# Pseudomonas aeruginosa DUF488 domain-containing protein (PA14_50620) [A0A0H2Z7U4]

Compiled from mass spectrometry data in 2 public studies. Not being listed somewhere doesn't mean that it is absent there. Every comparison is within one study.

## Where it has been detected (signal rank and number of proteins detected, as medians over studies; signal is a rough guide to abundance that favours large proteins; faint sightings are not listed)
- cultured cells; #2900 of 4400 (1 study)

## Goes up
- 6 h vs 1 h of growth — Pseudomonas aeruginosa PA14 liquid cultures — 1.7-fold (n=4)

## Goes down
- nutrient-replete growth vs 48 h nitrogen starvation — Pseudomonas aeruginosa UCBPP-PA14 cells in MOPS minimal medium — 4.3-fold (n=4)